Title: Ctsd (Cathepsin D), Cricetulus griseus

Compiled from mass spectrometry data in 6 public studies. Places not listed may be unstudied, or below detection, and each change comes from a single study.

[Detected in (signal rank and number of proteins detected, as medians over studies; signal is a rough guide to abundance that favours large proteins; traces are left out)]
  CHO-K1GS cells [no. 440 of 4700 (1 study)]
  CHO-K1 cells [no. 450 of 3700 (4 studies, 220 to 570)]
  CHO cells [no. 320 of 1100 (1 study)]

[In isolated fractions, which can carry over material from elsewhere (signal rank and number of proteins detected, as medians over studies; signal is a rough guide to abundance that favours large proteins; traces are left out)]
  CHO cells, culture medium [no. 43 of 1400 (1 study)]

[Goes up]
  late death phase vs logarithmic phase, in CHO-K1 suspension cells from bioreactor cultures: 9× (n=2)

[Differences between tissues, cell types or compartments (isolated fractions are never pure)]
  small extracellular vesicles vs microvesicles, logarithmic phase, in Cricetulus griseus CHO-K1 cells: quantified only in EV log phase (n=2)
  small extracellular vesicles vs microvesicles, late death phase, in Cricetulus griseus CHO-K1 cells: quantified only in EV late death (n=2)